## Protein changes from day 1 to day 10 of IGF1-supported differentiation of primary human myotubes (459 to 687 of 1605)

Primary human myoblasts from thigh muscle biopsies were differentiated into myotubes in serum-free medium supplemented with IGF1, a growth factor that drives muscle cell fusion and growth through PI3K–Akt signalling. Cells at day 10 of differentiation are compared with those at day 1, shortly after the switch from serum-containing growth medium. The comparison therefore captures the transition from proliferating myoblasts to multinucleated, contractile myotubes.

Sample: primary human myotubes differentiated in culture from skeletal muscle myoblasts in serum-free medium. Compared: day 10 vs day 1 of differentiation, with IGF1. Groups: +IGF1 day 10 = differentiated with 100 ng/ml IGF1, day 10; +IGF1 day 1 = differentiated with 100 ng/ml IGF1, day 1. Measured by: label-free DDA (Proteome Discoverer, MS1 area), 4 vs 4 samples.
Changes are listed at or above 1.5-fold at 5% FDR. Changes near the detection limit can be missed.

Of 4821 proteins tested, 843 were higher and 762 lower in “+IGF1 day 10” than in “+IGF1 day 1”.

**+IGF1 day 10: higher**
PRKAB2 (5'-AMP-activated protein kinase subunit beta-2): 3.8x; SPARC (SPARC): 3.8x; ACTA2 (Actin, aortic smooth muscle): 3.8x; DYSF (Dysferlin): 3.8x; ATP6V0A1 (V-type proton ATPase 116 kDa subunit a 1): 3.7x; COQ7 (NADPH-dependent 3-demethoxyubiquinone 3-hydroxylase, mitochondrial): 3.7x; FHL1 (Four and a half LIM domains protein 1): 3.6x; HOMER1 (Homer protein homolog 1): 3.6x; NIBAN1 (Protein Niban 1): 3.6x; MCUR1 (Mitochondrial calcium uniporter regulator 1): 3.6x; TRIT1 (tRNA dimethylallyltransferase): 3.6x; HACD1 (Very-long-chain (3R)-3-hydroxyacyl-CoA dehydratase 1): 3.6x; DIP2C (Disco-interacting protein 2 homolog C): 3.6x; DPYSL4 (Dihydropyrimidinase-related protein 4): 3.6x; MAP3K4 (Mitogen-activated protein kinase kinase kinase 4): 3.6x; MDK (Midkine): 3.5x; PANX1 (Pannexin-1): 3.5x; PI4K2A (Phosphatidylinositol 4-kinase type 2-alpha): 3.5x.
ACAD8 (Isobutyryl-CoA dehydrogenase, mitochondrial): 3.5x; CD36 (Platelet glycoprotein 4): 3.5x; NCAM1 (Neural cell adhesion molecule 1): 3.5x; DES (Desmin): 3.4x; HSPB1 (Heat shock protein beta-1): 3.4x; DMD (Dystrophin): 3.4x; SORBS2 (Sorbin and SH3 domain-containing protein 2): 3.4x; LRRN1 (Leucine-rich repeat neuronal protein 1): 3.4x; SYNM (Synemin): 3.4x; HSD17B7 (3-keto-steroid reductase/17-beta-hydroxysteroid dehydrogenase 7): 3.4x; CLCN7 (H(+)/Cl(-) exchange transporter 7): 3.4x; DPYSL5 (Dihydropyrimidinase-related protein 5): 3.4x; FAM177A1 (Protein FAM177A1): 3.4x; ANKRD44 (Serine/threonine-protein phosphatase 6 regulatory ankyrin repeat subunit B): 3.3x; CYB5R1 (NADH-cytochrome b5 reductase 1): 3.3x; TRIM72 (Tripartite motif-containing protein 72): 3.3x; COQ5 (2-methoxy-6-polyprenyl-1,4-benzoquinol methylase, mitochondrial): 3.3x; COL6A3 (Collagen alpha-3(VI) chain): 3.3x.
CACNA2D1 (Voltage-dependent calcium channel subunit alpha-2/delta-1): 3.2x; TRAFD1 (TRAF-type zinc finger domain-containing protein 1): 3.2x; CAP2 (Adenylyl cyclase-associated protein 2): 3.2x; MANBA (Beta-mannosidase): 3.2x; GOLM2 (Protein GOLM2): 3.2x; JAM2 (Junctional adhesion molecule B): 3.2x; PALM2AKAP2 (PALM2-AKAP2 fusion protein): 3.2x; RABGGTA (Geranylgeranyl transferase type-2 subunit alpha): 3.2x; NAPRT (Nicotinate phosphoribosyltransferase): 3.2x; SLC25A4 (ADP/ATP translocase 1): 3.2x; TXN2 (Thioredoxin, mitochondrial): 3.2x; ATP6V0D1 (V-type proton ATPase subunit d 1): 3.2x; JPH2 (Junctophilin-2): 3.2x; PPP2R3B (Serine/threonine-protein phosphatase 2A regulatory subunit B'' subunit beta): 3.1x; ACSS2 (Acetyl-coenzyme A synthetase, cytoplasmic): 3.1x; SGCB (Beta-sarcoglycan): 3.1x; PACS2 (Phosphofurin acidic cluster sorting protein 2): 3.1x; CORO7 (Coronin-7): 3.1x.
ATP2A1 (Sarcoplasmic/endoplasmic reticulum calcium ATPase 1): 3.1x; MTOR (Serine/threonine-protein kinase mTOR): 3.1x; STK38L (Serine/threonine-protein kinase 38-like): 3.1x; GLRX (Glutaredoxin-1): 3.1x; ACAT2 (Acetyl-CoA acetyltransferase, cytosolic): 3x; GAMT (Guanidinoacetate N-methyltransferase): 3x; BCAR1 (Breast cancer anti-estrogen resistance protein 1): 3x; PSMD1 (26S proteasome non-ATPase regulatory subunit 1): 3x; TMCC3 (Transmembrane and coiled-coil domain protein 3): 3x; ASAH1 (Acid ceramidase): 3x; NAGLU (Alpha-N-acetylglucosaminidase): 3x; DOCK11 (Dedicator of cytokinesis protein 11): 3x; NDC1 (Nucleoporin NDC1): 3x; DCAF6 (DDB1- and CUL4-associated factor 6): 2.9x; HINT3 (Adenosine 5'-monophosphoramidase HINT3): 2.9x; PBXIP1 (Pre-B-cell leukemia transcription factor-interacting protein 1): 2.9x; TUBB6 (Tubulin beta-6 chain): 2.9x; IDI1 (Isopentenyl-diphosphate Delta-isomerase 1): 2.9x.
TIMM13 (Mitochondrial import inner membrane translocase subunit Tim13): 2.9x; SPNS1 (Protein spinster homolog 1): 2.9x; HSPB6 (Heat shock protein beta-6): 2.9x; CYRIB (CYFIP-related Rac1 interactor B): 2.9x; KIAA1217 (Sickle tail protein homolog): 2.9x; PROB1 (Proline-rich basic protein 1): 2.8x; TMT1A (Thiol S-methyltransferase TMT1A): 2.8x; PRUNE1 (Exopolyphosphatase PRUNE1): 2.8x; CYP2J2 (Cytochrome P450 2J2): 2.8x; CPSF3 (Cleavage and polyadenylation specificity factor subunit 3): 2.8x; GGA2 (ADP-ribosylation factor-binding protein GGA2): 2.8x; INA (Alpha-internexin): 2.8x; IREB2 (Iron-responsive element-binding protein 2): 2.8x; SYNE3 (Nesprin-3): 2.8x; CAMK2D (Calcium/calmodulin-dependent protein kinase type II subunit delta): 2.8x; STXBP6 (Syntaxin-binding protein 6): 2.8x; DHX29 (ATP-dependent RNA helicase DHX29): 2.8x; SNRNP200 (U5 small nuclear ribonucleoprotein 200 kDa helicase): 2.8x.
SHISA4 (Protein shisa-4): 2.8x; NOL9 (Polynucleotide 5'-hydroxyl-kinase NOL9): 2.8x; CWC27 (Spliceosome-associated protein CWC27 homolog): 2.7x; IDH2 (Isocitrate dehydrogenase [NADP], mitochondrial): 2.7x; MRPS25 (Small ribosomal subunit protein mS25): 2.7x; COL1A1 (Collagen alpha-1(I) chain): 2.7x; GPD1L (Glycerol-3-phosphate dehydrogenase 1-like protein): 2.7x; TACC2 (Transforming acidic coiled-coil-containing protein 2): 2.7x; FN3K (Fructosamine-3-kinase): 2.7x; HADHB (Trifunctional enzyme subunit beta, mitochondrial): 2.7x; CES2 (Cocaine esterase): 2.7x; CPSF1 (Cleavage and polyadenylation specificity factor subunit 1): 2.7x; PSTPIP2 (Proline-serine-threonine phosphatase-interacting protein 2): 2.7x; MYO18A (Unconventional myosin-XVIIIa): 2.7x; TRAPPC8 (Trafficking protein particle complex subunit 8): 2.7x; ISOC2 (Isochorismatase domain-containing protein 2): 2.7x; PREPL (Prolyl endopeptidase-like): 2.7x; HSD17B10 (3-hydroxyacyl-CoA dehydrogenase type-2): 2.6x.
TRRAP (Transformation/transcription domain-associated protein): 2.6x; MVK (Mevalonate kinase): 2.6x; FHIP2B (FHF complex subunit HOOK-interacting protein 2B): 2.6x; RAB24 (Ras-related protein Rab-24): 2.6x; PPP3CB (Serine/threonine-protein phosphatase 2B catalytic subunit beta isoform): 2.6x; PFKM (ATP-dependent 6-phosphofructokinase, muscle type): 2.6x; SMU1 (WD40 repeat-containing protein SMU1): 2.6x.

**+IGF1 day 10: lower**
CNOT7 (CCR4-NOT transcription complex subunit 7): 2.5x; KRT7 (Keratin, type II cytoskeletal 7): 2.5x; MCM5 (DNA replication licensing factor MCM5): 2.5x; CD99L2 (CD99 antigen-like protein 2): 2.5x; DHX38 (Pre-mRNA-splicing factor ATP-dependent RNA helicase PRP16): 2.5x; CNOT2 (CCR4-NOT transcription complex subunit 2): 2.5x; NT5E (5'-nucleotidase): 2.5x; UTP11 (Probable U3 small nucleolar RNA-associated protein 11): 2.5x; HSPA2 (Heat shock-related 70 kDa protein 2): 2.5x; DNMBP (Dynamin-binding protein): 2.5x; RRP7A (Ribosomal RNA-processing protein 7 homolog A): 2.5x; TK2 (Thymidine kinase 2, mitochondrial): 2.4x; SELENOF (Selenoprotein F): 2.4x; ANTXR1 (Anthrax toxin receptor 1): 2.4x; PCYOX1L (Prenylcysteine oxidase 1-like): 2.4x; NFIC (Nuclear factor 1 C-type): 2.4x; WIPF1 (WAS/WASL-interacting protein family member 1): 2.4x; RAD21 (Double-strand-break repair protein rad21 homolog): 2.4x; UBE2F (NEDD8-conjugating enzyme UBE2F): 2.4x; TAGLN2 (Transgelin-2): 2.4x; GSDMD (Gasdermin-D): 2.4x; PRKD1 (Serine/threonine-protein kinase D1): 2.4x; GATAD2A (Transcriptional repressor p66-alpha): 2.4x; SLC25A10 (Mitochondrial dicarboxylate carrier): 2.4x; DNAJC10 (DnaJ homolog subfamily C member 10): 2.4x; TAGLN3 (Transgelin-3): 2.4x; NCEH1 (Neutral cholesterol ester hydrolase 1): 2.4x; CAVIN3 (Caveolae-associated protein 3): 2.4x.
LIMA1 (LIM domain and actin-binding protein 1): 2.4x; ITGA3 (Integrin alpha-3): 2.4x; NOL6 (Nucleolar protein 6): 2.4x; MCAM (Cell surface glycoprotein MUC18): 2.4x; RUNX1 (Runt-related transcription factor 1): 2.4x; SERPINB8 (Serpin B8): 2.4x; ADSS2 (Adenylosuccinate synthetase isozyme 2): 2.4x; SENP3 (Sentrin-specific protease 3): 2.4x; BSG (Basigin): 2.3x; COX6A1 (Cytochrome c oxidase subunit 6A1, mitochondrial): 2.3x; RPA3 (Replication protein A 14 kDa subunit): 2.3x; ARL2BP (ADP-ribosylation factor-like protein 2-binding protein): 2.3x; FEZ2 (Fasciculation and elongation protein zeta-2): 2.3x; PBK (Lymphokine-activated killer T-cell-originated protein kinase): 2.3x; DHPS (Deoxyhypusine synthase): 2.3x; ALDH1A3 (Retinaldehyde dehydrogenase 3): 2.3x; MGST1 (Microsomal glutathione S-transferase 1): 2.3x; CTSC (Dipeptidyl peptidase 1): 2.3x; WDR5 (WD repeat-containing protein 5): 2.3x; TRIOBP (TRIO and F-actin-binding protein): 2.3x; EZR (Ezrin): 2.3x; CBFB (Core-binding factor subunit beta): 2.3x; PDCD4 (Programmed cell death protein 4): 2.3x; RAB11A (Ras-related protein Rab-11A): 2.3x; UBE2Q1 (Ubiquitin-conjugating enzyme E2 Q1): 2.3x; BRD3 (Bromodomain-containing protein 3): 2.3x; ZNF326 (DBIRD complex subunit ZNF326): 2.3x; ECM1 (Extracellular matrix protein 1): 2.3x.
HMGN1 (Non-histone chromosomal protein HMG-14): 2.3x; CBX5 (Chromobox protein homolog 5): 2.3x; TWF1 (Twinfilin-1): 2.3x; DDX24 (ATP-dependent RNA helicase DDX24): 2.3x; XPC (DNA repair protein complementing XP-C cells): 2.2x; FKBP8 (Peptidyl-prolyl cis-trans isomerase FKBP8): 2.2x; ANP32B (Acidic leucine-rich nuclear phosphoprotein 32 family member B): 2.2x; DOCK5 (Dedicator of cytokinesis protein 5): 2.2x; FTH1 (Ferritin heavy chain): 2.2x; NASP (Nuclear autoantigenic sperm protein): 2.2x; MYO9B (Unconventional myosin-IXb): 2.2x; NELFA (Negative elongation factor A): 2.2x; CTNNAL1 (Alpha-catulin): 2.2x; DNAJC9 (DnaJ homolog subfamily C member 9): 2.2x; TMTC3 (Protein O-mannosyl-transferase TMTC3): 2.2x; MYL12A (Myosin regulatory light chain 12A): 2.2x; PCNA (Proliferating cell nuclear antigen): 2.2x; HMGB3 (High mobility group protein B3): 2.2x; METTL3 (N(6)-adenosine-methyltransferase catalytic subunit METTL3): 2.2x; MGAT1 (Alpha-1,3-mannosyl-glycoprotein 2-beta-N-acetylglucosaminyltransferase): 2.2x; EML3 (Echinoderm microtubule-associated protein-like 3): 2.2x; GGCX (Vitamin K-dependent gamma-carboxylase): 2.2x; CORO1C (Coronin-1C): 2.2x; YY1 (Transcriptional repressor protein YY1): 2.2x; OGFOD1 (Prolyl 3-hydroxylase OGFOD1): 2.2x; WDR48 (WD repeat-containing protein 48): 2.2x; ADPGK (ADP-dependent glucokinase): 2.2x; THBD (Thrombomodulin): 2.2x.
ERO1A (ERO1-like protein alpha): 2.2x; OSBPL2 (Oxysterol-binding protein-related protein 2): 2.2x; NUP88 (Nuclear pore complex protein Nup88): 2.2x; PPIP5K2 (Inositol hexakisphosphate and diphosphoinositol-pentakisphosphate kinase 2): 2.2x; TNFAIP2 (Tumor necrosis factor alpha-induced protein 2): 2.2x; EFEMP2 (EGF-containing fibulin-like extracellular matrix protein 2): 2.2x; MSH2 (DNA mismatch repair protein Msh2): 2.2x; PLEKHA5 (Pleckstrin homology domain-containing family A member 5): 2.1x; PAPSS2 (Bifunctional 3'-phosphoadenosine 5'-phosphosulfate synthase 2): 2.1x; PUS7 (Pseudouridylate synthase 7 homolog): 2.1x; POLR2A (DNA-directed RNA polymerase II subunit RPB1): 2.1x; CSRP2 (Cysteine and glycine-rich protein 2): 2.1x; CHRNA1 (Acetylcholine receptor subunit alpha): 2.1x; RAB31 (Ras-related protein Rab-31): 2.1x; KDELR3 (ER lumen protein-retaining receptor 3): 2.1x; TRMT5 (tRNA (guanine(37)-N(1))-methyltransferase): 2.1x; CD2AP (CD2-associated protein): 2.1x; CAPG (Macrophage-capping protein): 2.1x; PLD3 (5'-3' exonuclease PLD3): 2.1x; GTF2I (General transcription factor II-I): 2.1x; HMOX1 (Heme oxygenase 1): 2.1x; PTGIS (Prostacyclin synthase): 2.1x; NMI (N-myc-interactor): 2.1x; KDM1A (Lysine-specific histone demethylase 1A): 2.1x; SCAF4 (SR-related and CTD-associated factor 4): 2.1x; DIDO1 (Death-inducer obliterator 1): 2.1x; NOC3L (Nucleolar complex protein 3 homolog): 2.1x; ABHD12 (Lysophosphatidylserine lipase ABHD12): 2.1x.
ELP3 (Elongator complex protein 3): 2.1x; EEF2K (Eukaryotic elongation factor 2 kinase): 2.1x.